**Drosophila melanogaster unc-45 (FI21225p1) [Q9VHW4]**

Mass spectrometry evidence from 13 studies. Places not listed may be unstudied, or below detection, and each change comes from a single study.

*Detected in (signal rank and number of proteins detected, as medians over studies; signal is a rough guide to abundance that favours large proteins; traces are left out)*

- S2R+ cells  #620 of 4200 (1 study)
- flight muscle  #750 of 2200 (1 study)
- testis  #1400 of 5700 (1 study)
- prepupa  #1600 of 6900 (1 study)
- larva  #1400 of 5100 (2 studies, 1200 to 1700)
- whole body  #1900 of 4900 (2 studies, 1000 to 2800)
- midgut  #1400 of 2400 (1 study)
- head  #3600 of 5800 (2 studies, 2800 to 4400)

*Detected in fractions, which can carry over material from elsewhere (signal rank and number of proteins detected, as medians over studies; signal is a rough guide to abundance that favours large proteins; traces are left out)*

- S2 cells, lipid droplets  #580 of 4100 (1 study)

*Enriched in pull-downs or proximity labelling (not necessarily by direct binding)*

- immunoprecipitates from synaptosome preparations of adult Drosophila melanogaster heads | anti-BRP immunoprecipitation vs IgG control | 7x (n=4)
- anti-GFP pull-downs from salivary glands of third instar Drosophila melanogaster larvae | MIM-Emerald pull-down vs yw control pull-down | 3.5x (n=4)

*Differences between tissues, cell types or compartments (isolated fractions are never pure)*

- Drosophila melanogaster | jump muscle vs flight muscle | 1.7x higher (n=2)